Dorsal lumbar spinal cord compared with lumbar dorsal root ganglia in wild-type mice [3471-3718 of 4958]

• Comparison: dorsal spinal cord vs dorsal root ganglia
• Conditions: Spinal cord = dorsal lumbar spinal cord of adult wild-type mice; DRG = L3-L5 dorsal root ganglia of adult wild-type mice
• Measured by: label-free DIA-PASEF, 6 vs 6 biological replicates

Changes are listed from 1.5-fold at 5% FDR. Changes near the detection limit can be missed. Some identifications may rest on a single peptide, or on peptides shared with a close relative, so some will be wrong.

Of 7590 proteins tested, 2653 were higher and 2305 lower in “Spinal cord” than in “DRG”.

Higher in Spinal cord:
gene,accession,name,fold,replicates_agreeing,q
Tbc1d10b,Q8BHL3,TBC1 domain family member 10B,2.1-fold,6/6,4e-09
Fn3krp,Q8K274,Ketosamine-3-kinase,2.1-fold,6/6,5e-08
Itsn1,Q9Z0R4,Intersectin-1,2.1-fold,6/6,4e-11
Fez1,Q8K0X8,Fasciculation and elongation protein zeta-1,2.1-fold,6/6,4e-06
Camk4,P08414,Calcium/calmodulin-dependent protein kinase type IV,2.1-fold,6/6,7e-08
Vdac1,Q60932,Non-selective voltage-gated ion channel VDAC1,2.1-fold,6/6,3e-08
Echdc3,Q9D7J9,"Enoyl-CoA hydratase domain-containing protein 3, mitochondrial",2.1-fold,6/6,6e-07
Pik3r4,Q8VD65,Phosphoinositide 3-kinase regulatory subunit 4,2.1-fold,6/6,1e-11
Coq3,Q8BMS4,"Ubiquinone biosynthesis O-methyltransferase, mitochondrial",2.1-fold,6/6,2e-08
Ank1,Q02357,Ankyrin-1,2.1-fold,6/6,1e-10
Ppp2ca,P63330,Serine/threonine-protein phosphatase 2A catalytic subunit alpha isoform,2.1-fold,6/6,3e-08
Atg101,Q9D8Z6,Autophagy-related protein 101,2.1-fold,6/6,2e-05
Iscu,Q9D7P6,Iron-sulfur cluster assembly enzyme ISCU,2.1-fold,6/6,9e-09
Fa2h,Q5MPP0,Fatty acid 2-hydroxylase,2.1-fold,6/6,1e-07
Lama1,P19137,Laminin subunit alpha-1,2.1-fold,6/6,2e-08
Scn3b,Q8BHK2,Sodium channel regulatory subunit beta-3,2.1-fold,6/6,9e-07
Cradd,O88843,Death domain-containing protein CRADD,2.1-fold,6/6,5e-07
Ptrhd1,D3Z4S3,Putative peptidyl-tRNA hydrolase PTRHD1,2.1-fold,5/6,0.002
Pomt2,Q8BGQ4,Protein O-mannosyl-transferase 2,2.1-fold,5/5,5e-05
Tdrd7,Q8K1H1,Tudor domain-containing protein 7,2.1-fold,6/6,1e-09
Ube2m,P61082,NEDD8-conjugating enzyme Ubc12,2.1-fold,6/6,2e-09
Ppp1r7,Q3UM45,Protein phosphatase 1 regulatory subunit 7,2.1-fold,6/6,2e-11
Ppp5c,Q60676,Serine/threonine-protein phosphatase 5,2.1-fold,6/6,6e-10
Rcbtb1,Q6NXM2,RCC1 and BTB domain-containing protein 1,2.1-fold,6/6,8e-07
Magi1,Q6RHR9,"Membrane-associated guanylate kinase, WW and PDZ domain-containing protein 1",2.1-fold,6/6,6e-10
Rnf214,Q8BFU3,RING finger protein 214,2.1-fold,6/6,1e-09
Isoc1,Q91V64,Isochorismatase domain-containing protein 1,2.1-fold,6/6,1e-10
Ggps1,Q9WTN0,Geranylgeranyl pyrophosphate synthase,2.1-fold,6/6,2e-10
Slc25a12,Q8BH59,"Electrogenic aspartate/glutamate antiporter SLC25A12, mitochondrial",2.1-fold,6/6,3e-10
Upf2,A2AT37,Regulator of nonsense transcripts 2,2.1-fold,6/6,1e-07
Fto,Q8BGW1,Alpha-ketoglutarate-dependent dioxygenase FTO,2.1-fold,6/6,9e-10
Mto1,Q923Z3,"5-taurinomethyluridine-[tRNA] synthase subunit MTO1, mitochondrial",2.1-fold,6/6,9e-08
Tomm70,Q9CZW5,Mitochondrial import receptor subunit TOM70,2.1-fold,6/6,8e-11
Cryz,P47199,Quinone oxidoreductase,2.1-fold,6/6,8e-11
Spata2,Q8K004,Spermatogenesis-associated protein 2,2-fold,6/6,1e-07
S100a16,Q9D708,Protein S100-A16,2-fold,6/6,3e-06
Pdk1,Q8BFP9,"[Pyruvate dehydrogenase (acetyl-transferring)] kinase isozyme 1, mitochondrial",2-fold,6/6,3e-09
Ppp2r5e,Q61151,Serine/threonine-protein phosphatase 2A 56 kDa regulatory subunit epsilon isoform,2-fold,6/6,3e-10
Atp5mj,P56379,"ATP synthase F(0) complex subunit j, mitochondrial",2-fold,4/4,2e-05
Znf830,Q8R1N0,Zinc finger protein 830,2-fold,5/5,0.0002
Mtnd1,P03888,NADH-ubiquinone oxidoreductase chain 1,2-fold,6/6,4e-05
Acbd6,Q9D061,Acyl-CoA-binding domain-containing protein 6,2-fold,6/6,2e-10
Pgm1,Q9D0F9,Phosphoglucomutase-1,2-fold,6/6,5e-11
Clstn3,Q99JH7,Calsyntenin-3,2-fold,6/6,5e-06
Ptpmt1,Q66GT5,Phosphatidylglycerophosphatase and protein-tyrosine phosphatase 1,2-fold,6/6,2e-10
Stam,P70297,Signal transducing adapter molecule 1,2-fold,6/6,3e-08
Ttbk1,Q6PCN3,Tau-tubulin kinase 1,2-fold,6/6,2e-08
Got2,P05202,"Aspartate aminotransferase, mitochondrial",2-fold,6/6,4e-11
Dmac2l,Q9CRA7,"ATP synthase subunit s, mitochondrial",2-fold,6/6,2e-10
Tma7,Q8K003,Translation machinery-associated protein 7,2-fold,6/6,0.0001
Plin3,Q9DBG5,Perilipin-3,2-fold,6/6,1e-10
Papss1,Q60967,Bifunctional 3'-phosphoadenosine 5'-phosphosulfate synthase 1,2-fold,6/6,9e-10
Map7d1,A2AJI0,MAP7 domain-containing protein 1,2-fold,6/6,7e-11
Nit2,Q9JHW2,Omega-amidase NIT2,2-fold,6/6,7e-09
Hibadh,Q99L13,"3-hydroxyisobutyrate dehydrogenase, mitochondrial",2-fold,6/6,2e-06
Pum1,Q80U78,Pumilio homolog 1,2-fold,6/6,8e-10
Dcun1d1,Q9QZ73,DCN1-like protein 1,2-fold,6/6,2e-10
Prom1,O54990,Prominin-1,2-fold,6/6,2e-07
C2cd5,Q7TPS5,C2 domain-containing protein 5,2-fold,6/6,5e-11
Tufm,Q8BFR5,"Elongation factor Tu, mitochondrial",2-fold,6/6,2e-11
Dcun1d2,Q8BZJ7,DCN1-like protein 2,2-fold,6/6,3e-07
Cryzl1,Q921W4,Quinone oxidoreductase-like protein 1,2-fold,6/6,6e-09
Kifc3,O35231,Kinesin-like protein KIFC3,2-fold,4/4,0.002
Lrrc40,Q9CRC8,Leucine-rich repeat-containing protein 40,2-fold,6/6,6e-10
Slc30a9,Q5IRJ6,"Proton-coupled zinc antiporter SLC30A9, mitochondrial",2-fold,6/6,2e-10
Dock4,P59764,Dedicator of cytokinesis protein 4,2-fold,6/6,2e-10
Hprt1,P00493,Hypoxanthine-guanine phosphoribosyltransferase,2-fold,6/6,1e-08
Scrn3,Q3TMH2,Secernin-3,2-fold,6/6,2e-10
Phactr4,Q501J7,Phosphatase and actin regulator 4,2-fold,6/6,2e-06
Nisch,Q80TM9,Nischarin,2-fold,6/6,2e-11
Apoo,Q9DCZ4,MICOS complex subunit Mic26,2-fold,6/6,0.0002
Dcun1d4,Q8CCA0,DCN1-like protein 4,2-fold,6/6,6e-06
Abhd3,Q91ZH7,Phospholipase ABHD3,2-fold,6/6,4e-09
Nf1,Q04690,Neurofibromin,2-fold,6/6,8e-11
Rab28,Q99KL7,Ras-related protein Rab-28,2-fold,6/6,5e-07
Mttp,O08601,Microsomal triglyceride transfer protein large subunit,2-fold,4/4,0.0001
Klhl26,Q8BGY4,Kelch-like protein 26,2-fold,6/6,4e-07
Gmppa,Q922H4,Mannose-1-phosphate guanylyltransferase regulatory subunit alpha,2-fold,6/6,8e-10
Prkaca/Prkacb,P05132,cAMP-dependent protein kinase catalytic subunit alpha,2-fold,6/6,8e-10
Rras2,P62071,Ras-related protein R-Ras2,2-fold,6/6,5e-07
Cyld,Q80TQ2,Ubiquitin carboxyl-terminal hydrolase CYLD,2-fold,6/6,1e-09
Mdp1,Q9D967,Magnesium-dependent phosphatase 1,2-fold,6/6,5e-10
Dennd5a,Q6PAL8,DENN domain-containing protein 5A,2-fold,6/6,6e-07
Tusc2,Q9WVF8,Tumor suppressor candidate 2,2-fold,6/6,0.001
Dlat,Q8BMF4,"Dihydrolipoyllysine-residue acetyltransferase component of pyruvate dehydrogenase complex, mitochondrial",2-fold,6/6,8e-09
Synj2bp,Q9D6K5,Synaptojanin-2-binding protein,2-fold,6/6,1e-09
Trap1,Q9CQN1,"Heat shock protein 75 kDa, mitochondrial",2-fold,6/6,2e-10
Mrps28,Q9CY16,Small ribosomal subunit protein bS1m,2-fold,6/6,3e-08
Cops8,Q8VBV7,COP9 signalosome complex subunit 8,2-fold,6/6,3e-07
Sardh,Q99LB7,"Sarcosine dehydrogenase, mitochondrial",2-fold,6/6,4e-10
Rab2a,P53994,Ras-related protein Rab-2A,2-fold,6/6,2e-07
Cend1,Q9JKC6,Cell cycle exit and neuronal differentiation protein 1,2-fold,6/6,3e-05
Syap1,Q9D5V6,Synapse-associated protein 1,2-fold,6/6,7e-08
Lrrfip1,Q3UZ39,Leucine-rich repeat flightless-interacting protein 1,2-fold,6/6,5e-06
Nudt4,Q8R2U6,Diphosphoinositol polyphosphate phosphohydrolase 2,2-fold,6/6,8e-08
Foxk2,Q3UCQ1,Forkhead box protein K2,2-fold,4/4,0.0006
Dnajb6,O54946,DnaJ homolog subfamily B member 6,2-fold,6/6,6e-07
Tut7,Q5BLK4,Terminal uridylyltransferase 7,2-fold,6/6,6e-07
Abcb8,Q9CXJ4,Mitochondrial potassium channel ATP-binding subunit,2-fold,6/6,2e-10
Rap1a/Rap1b,P62835,Ras-related protein Rap-1A,2-fold,6/6,9e-06
Akr1b8,P45377,Aldose reductase-related protein 2,2-fold,6/6,9e-07
Nipsnap2,O55126,Protein NipSnap homolog 2,2-fold,6/6,2e-10
Clcn4,Q61418,H(+)/Cl(-) exchange transporter 4,2-fold,6/6,1e-08
Apba2,P98084,Amyloid-beta A4 precursor protein-binding family A member 2,2-fold,6/6,1e-07
Neo1,P97798,Neogenin,2-fold,6/6,2e-07
Otud7a/Otud7b,Q8R554,OTU domain-containing protein 7A,2-fold,6/6,2e-06
Map2k1/Map2k2,P31938,Dual specificity mitogen-activated protein kinase kinase 1,2-fold,6/6,3e-11
Hsbp1,Q9CQZ1,Heat shock factor-binding protein 1,2-fold,6/6,0.003
Gapdh,P16858,Glyceraldehyde-3-phosphate dehydrogenase,2-fold,6/6,3e-08
Klhl11,Q8CE33,Kelch-like protein 11,2-fold,6/6,3e-06
Wipf2,Q6PEV3,WAS/WASL-interacting protein family member 2,2-fold,6/6,7e-05
Il1rap,Q61730,Interleukin-1 receptor accessory protein,2-fold,6/6,1e-10
Slc25a42,Q8R0Y8,Mitochondrial coenzyme A transporter SLC25A42,2-fold,6/6,6e-07
Rpap3,Q9D706,RNA polymerase II-associated protein 3,2-fold,6/6,2e-09
Ndufs7,Q9DC70,"NADH dehydrogenase [ubiquinone] iron-sulfur protein 7, mitochondrial",2-fold,6/6,1e-09
Mrtfb,P59759,Myocardin-related transcription factor B,2-fold,6/6,4e-08
Rap1gap2,Q5SVL6,Rap1 GTPase-activating protein 2,2-fold,6/6,2e-10
Prkacb,P68181,cAMP-dependent protein kinase catalytic subunit beta,2-fold,6/6,5e-08
Slc2a1,P17809,"Solute carrier family 2, facilitated glucose transporter member 1",2-fold,6/6,8e-08
Nt5c2,Q3V1L4,Cytosolic purine 5'-nucleotidase,2-fold,6/6,4e-10
Mcu,Q3UMR5,"Calcium uniporter protein, mitochondrial",2-fold,6/6,7e-10
Dclk2,Q6PGN3,Serine/threonine-protein kinase DCLK2,2-fold,6/6,3e-10
Ccz1,Q8C1Y8,Vacuolar fusion protein CCZ1 homolog,2-fold,6/6,7e-11
Dcxr,Q91X52,L-xylulose reductase,2-fold,6/6,4e-06

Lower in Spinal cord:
symbol,protein_id,protein_name,fold,replicates_agreeing,q
Slc35a1,Q61420,CMP-sialic acid transporter,2-fold,6/6,1e-05
Iffo1,Q8BXL9,Non-homologous end joining factor IFFO1,2-fold,6/6,2e-08
Serpini1,O35684,Neuroserpin,2-fold,6/6,3e-09
Eea1,Q8BL66,Early endosome antigen 1,2-fold,6/6,3e-08
Xrn2,Q9DBR1,5'-3' exoribonuclease 2,2-fold,6/6,1e-09
Csrp2,P97314,Cysteine and glycine-rich protein 2,2-fold,6/6,4e-08
Spryd7,Q3TFQ1,SPRY domain-containing protein 7,2-fold,6/6,3e-08
Cpeb2,Q812E0,Cytoplasmic polyadenylation element-binding protein 2,2-fold,6/6,3e-07
Hspa1a/Hspa1b,Q61696,Heat shock 70 kDa protein 1A,2-fold,6/6,9e-10
Rbfox3,Q8BIF2,RNA binding protein fox-1 homolog 3,2-fold,6/6,6e-10
Rad50,P70388,DNA repair protein RAD50,2-fold,6/6,1e-09
Raf1,Q99N57,RAF proto-oncogene serine/threonine-protein kinase,2-fold,6/6,1e-08
Cope,O89079,Coatomer subunit epsilon,2-fold,6/6,2e-08
Plod1,Q9R0E2,"Procollagen-lysine,2-oxoglutarate 5-dioxygenase 1",2-fold,6/6,7e-09
Plscr1,Q9JJ00,Phospholipid scramblase 1,2-fold,5/5,4e-05
Ppp2r5b,Q6PD28,Serine/threonine-protein phosphatase 2A 56 kDa regulatory subunit beta isoform,2-fold,6/6,1e-08
Sp2,Q9D2H6,Transcription factor Sp2,2-fold,6/6,6e-05
Nol9,Q3TZX8,Polynucleotide 5'-hydroxyl-kinase NOL9,2-fold,6/6,2e-07
Nop2,Q922K7,28S rRNA (cytosine-C(5))-methyltransferase,2-fold,6/6,3e-07
Klhl9,Q6ZPT1,Kelch-like protein 9,2-fold,6/6,3e-07
Pygl,Q9ET01,"Glycogen phosphorylase, liver form",1.9-fold,6/6,2e-10
Optn,Q8K3K8,Optineurin,1.9-fold,6/6,6e-09
Mtrex,Q9CZU3,Exosome RNA helicase MTR4,1.9-fold,6/6,3e-09
Pcyox1,Q9CQF9,Prenylcysteine oxidase 1,1.9-fold,6/6,5e-11
Tmem109,Q3UBX0,Voltage-gated monoatomic cation channel TMEM109,1.9-fold,6/6,3e-05
Nkrf,Q8BY02,NF-kappa-B-repressing factor,1.9-fold,6/6,7e-08
Ctnna1/Ctnna2,P26231,Catenin alpha-1,1.9-fold,6/6,7e-10
Vkorc1l1,Q6TEK5,Vitamin K epoxide reductase complex subunit 1-like protein 1,1.9-fold,6/6,0.0002
Ctsh,P49935,Pro-cathepsin H,1.9-fold,6/6,6e-08
Fut8,Q9WTS2,"Alpha-(1,6)-fucosyltransferase",1.9-fold,6/6,8e-09
Ccnt1,Q9QWV9,Cyclin-T1,1.9-fold,4/4,0.0005
Pik3c2a,Q61194,Phosphatidylinositol 4-phosphate 3-kinase C2 domain-containing subunit alpha,1.9-fold,6/6,5e-09
Slc38a7,Q8BWH0,Sodium-coupled neutral amino acid transporter 7,1.9-fold,6/6,0.0004
Fuca1,Q99LJ1,Tissue alpha-L-fucosidase,1.9-fold,6/6,1e-05
Tbpl1,P62340,TATA box-binding protein-like 1,1.9-fold,6/6,3e-07
Noa1,Q9JJG9,Nitric oxide-associated protein 1,1.9-fold,6/6,2e-06
Ppp1r12b,Q8BG95,Protein phosphatase 1 regulatory subunit 12B,1.9-fold,6/6,6e-07
Dalrd3,Q6PJN8,DALR anticodon-binding domain-containing protein 3,1.9-fold,6/6,0.003
Snx9,Q91VH2,Sorting nexin-9,1.9-fold,6/6,3e-07
Eif1a/Eif1ax,Q60872,Eukaryotic translation initiation factor 1A,1.9-fold,6/6,3e-07
Tspan15,F7BWT7,Tetraspanin-15,1.9-fold,6/6,4e-05
Dnajc2,P54103,DnaJ homolog subfamily C member 2,1.9-fold,6/6,5e-10
Rps6ka3,P18654,Ribosomal protein S6 kinase alpha-3,1.9-fold,6/6,5e-09
Hdgfl2,Q3UMU9,Hepatoma-derived growth factor-related protein 2,1.9-fold,6/6,4e-09
Diaph2,O70566,Protein diaphanous homolog 2,1.9-fold,6/6,3e-08
Galc,P54818,Galactocerebrosidase,1.9-fold,6/6,6e-07
Snrnp70,Q62376,U1 small nuclear ribonucleoprotein 70 kDa,1.9-fold,6/6,8e-10
Thrap3,Q569Z6,Thyroid hormone receptor-associated protein 3,1.9-fold,6/6,3e-09
Nudt7,Q99P30,Peroxisomal coenzyme A diphosphatase NUDT7,1.9-fold,6/6,1e-06
Rnps1,Q99M28,RNA-binding protein with serine-rich domain 1,1.9-fold,6/6,2e-07
Prpf38a,Q4FK66,Pre-mRNA-splicing factor 38A,1.9-fold,6/6,2e-05
Ero1b,Q8R2E9,ERO1-like protein beta,1.9-fold,6/6,7e-07
Qrich1,Q3UA37,Transcriptional regulator QRICH1,1.9-fold,6/6,2e-06
Itgam,P05555,Integrin alpha-M,1.9-fold,6/6,8e-08
Arcn1,Q5XJY5,Coatomer subunit delta,1.9-fold,6/6,3e-10
Srgap1,Q91Z69,SLIT-ROBO Rho GTPase-activating protein 1,1.9-fold,6/6,5e-09
Map4,P27546,Microtubule-associated protein 4,1.9-fold,6/6,1e-10
Plscr2,Q9DCW2,Phospholipid scramblase 2,1.9-fold,3/3,0.0001
Smyd2,Q8R5A0,N-lysine methyltransferase SMYD2,1.9-fold,6/6,7e-08
Dnaja1,P63037,DnaJ homolog subfamily A member 1,1.9-fold,6/6,1e-09
Crlf3,Q9Z2L7,Cytokine receptor-like factor 3,1.9-fold,6/6,2e-07
Acbd3,Q8BMP6,Golgi resident protein GCP60,1.9-fold,6/6,5e-09
Eif3k,Q9DBZ5,Eukaryotic translation initiation factor 3 subunit K,1.9-fold,6/6,6e-09
Mbnl1,Q9JKP5,Muscleblind-like protein 1,1.9-fold,6/6,0.0007
Pf4,Q9Z126,Platelet factor 4,1.9-fold,5/5,8e-05
Pigk,Q9CXY9,GPI-anchor transamidase,1.9-fold,6/6,2e-09
Vstm2l,Q6PDS0,V-set and transmembrane domain-containing protein 2-like protein,1.9-fold,4/4,0.001
Atl3,Q91YH5,Atlastin-3,1.9-fold,6/6,3e-10
Nudc,O35685,Nuclear migration protein nudC,1.9-fold,6/6,4e-11
Hnrnpu,Q8VEK3,Heterogeneous nuclear ribonucleoprotein U,1.9-fold,6/6,2e-07
Kctd2,Q8CEZ0,BTB/POZ domain-containing protein KCTD2,1.9-fold,6/6,3e-05
Sumf1,Q8R0F3,Formylglycine-generating enzyme,1.9-fold,5/5,2e-06
Abcb6,Q9DC29,ATP-binding cassette sub-family B member 6,1.9-fold,6/6,2e-08
Qprt,Q91X91,Nicotinate-nucleotide pyrophosphorylase [carboxylating],1.9-fold,6/6,0.0009
Rbm3,O89086,RNA-binding protein 3,1.9-fold,6/6,0.0002
Srsf2,Q62093,Serine/arginine-rich splicing factor 2,1.9-fold,6/6,3e-08
Rnf213,E9Q555,E3 ubiquitin-protein ligase RNF213,1.9-fold,6/6,1e-07
Ssb,P32067,Lupus La protein homolog,1.9-fold,6/6,4e-09
Vrk1,Q80X41,Serine/threonine-protein kinase VRK1,1.9-fold,6/6,1e-07
Tceal3/Tceal5,Q8R0A5,Transcription elongation factor A protein-like 3,1.9-fold,6/6,3e-05
Ighm,P01872,Immunoglobulin heavy constant mu,1.9-fold,6/6,4e-05
Tceal5,Q8CCT4,Transcription elongation factor A protein-like 5,1.9-fold,6/6,0.03
Sf3b5,Q923D4,Splicing factor 3B subunit 5,1.9-fold,6/6,0.001
Nolc1,E9Q5C9,Nucleolar and coiled-body phosphoprotein 1,1.9-fold,6/6,6e-09
Ebp,P70245,"3-beta-hydroxysteroid-Delta(8),Delta(7)-isomerase",1.9-fold,5/5,2e-05
Ccdc134,Q8C7V8,Coiled-coil domain-containing protein 134,1.9-fold,6/6,8e-07
Cyb5r1,Q9DB73,NADH-cytochrome b5 reductase 1,1.9-fold,6/6,2e-09
Rbfox2,Q8BP71,RNA binding protein fox-1 homolog 2,1.9-fold,6/6,0.0002
Ugcg,O88693,Ceramide glucosyltransferase,1.9-fold,6/6,4e-07
Dop1b,Q3UHQ6,Protein DOP1B,1.9-fold,6/6,4e-07
Ddx21,Q9JIK5,Nucleolar RNA helicase 2,1.9-fold,6/6,7e-09
Rad21,Q61550,Double-strand-break repair protein rad21 homolog,1.9-fold,6/6,2e-08
Tpm3,P21107,Tropomyosin alpha-3 chain,1.9-fold,6/6,1e-06
Slc44a2,Q8BY89,Choline transporter-like protein 2,1.9-fold,6/6,1e-08
Cdipt,Q8VDP6,CDP-diacylglycerol--inositol 3-phosphatidyltransferase,1.9-fold,6/6,6e-07
Ubash3b,Q8BGG7,Ubiquitin-associated and SH3 domain-containing protein B,1.9-fold,6/6,1e-09
Larp7,Q05CL8,La-related protein 7,1.9-fold,6/6,2e-08
Bccip,Q9CWI3,BRCA2 and CDKN1A-interacting protein,1.9-fold,6/6,8e-05
Lgals8,Q9JL15,Galectin-8,1.9-fold,6/6,2e-07
Pla2g15,Q8VEB4,Lysosomal phospholipase A and acyltransferase,1.9-fold,6/6,2e-07
Spcs3,Q6ZWQ7,Signal peptidase complex subunit 3,1.9-fold,6/6,1e-06
Esam,Q925F2,Endothelial cell-selective adhesion molecule,1.9-fold,6/6,7e-09
Pdcd2,P46718,Programmed cell death protein 2,1.9-fold,6/6,7e-06
Nploc4,P60670,Nuclear protein localization protein 4 homolog,1.9-fold,6/6,2e-08
Hnrnpc,Q9Z204,Heterogeneous nuclear ribonucleoproteins C1/C2,1.9-fold,6/6,1e-08
Herc2,Q4U2R1,E3 ubiquitin-protein ligase HERC2,1.9-fold,6/6,3e-10
Naa15,Q80UM3,"N-alpha-acetyltransferase 15, NatA auxiliary subunit",1.9-fold,6/6,1e-09
Fdx1,P46656,"Adrenodoxin, mitochondrial",1.9-fold,6/6,3e-10
Eif3a,P23116,Eukaryotic translation initiation factor 3 subunit A,1.9-fold,6/6,4e-11
Nenf,Q9CQ45,Neudesin,1.9-fold,6/6,9e-08
Emc3,Q99KI3,ER membrane protein complex subunit 3,1.9-fold,6/6,2e-10
Eif2s1,Q6ZWX6,Eukaryotic translation initiation factor 2 subunit 1,1.9-fold,6/6,3e-11
Nasp,Q99MD9,Nuclear autoantigenic sperm protein,1.9-fold,6/6,2e-05
Tmem168,Q91VX9,Transmembrane protein 168,1.9-fold,6/6,2e-05
Aktip,Q64362,AKT-interacting protein,1.9-fold,6/6,7e-06
Anxa5,P48036,Annexin A5,1.9-fold,6/6,4e-09
Gorasp1,Q91X51,Golgi reassembly-stacking protein 1,1.9-fold,6/6,4e-08
Med4,Q9CQA5,Mediator of RNA polymerase II transcription subunit 4,1.9-fold,6/6,2e-05
Ap3m1,Q9JKC8,AP-3 complex subunit mu-1,1.9-fold,6/6,5e-08
Cnbp,P53996,CCHC-type zinc finger nucleic acid binding protein,1.9-fold,6/6,2e-06
Mnat1,P51949,CDK-activating kinase assembly factor MAT1,1.9-fold,6/6,3e-06
Manea,Q6NXH2,"Glycoprotein endo-alpha-1,2-mannosidase",1.9-fold,5/5,0.001
Actn1/Actn4,Q7TPR4,Alpha-actinin-1,1.9-fold,6/6,6e-09
Mapkapk2,P49138,MAP kinase-activated protein kinase 2,1.9-fold,6/6,6e-07